== PHC3 – Cell wall protein pherophorin-C3 in Chlamydomonas reinhardtii [CHLRE_06g278162v5] ==

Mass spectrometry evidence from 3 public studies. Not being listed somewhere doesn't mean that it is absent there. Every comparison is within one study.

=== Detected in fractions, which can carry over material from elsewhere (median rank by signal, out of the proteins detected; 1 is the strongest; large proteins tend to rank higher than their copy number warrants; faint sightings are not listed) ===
- cultured cells, extracellular vesicles [rank 35 of 1400 (1 study)]
- cultured cells, culture medium [rank 140 of 690 (1 study)]
- cilia [rank 260 of 940 (1 study)]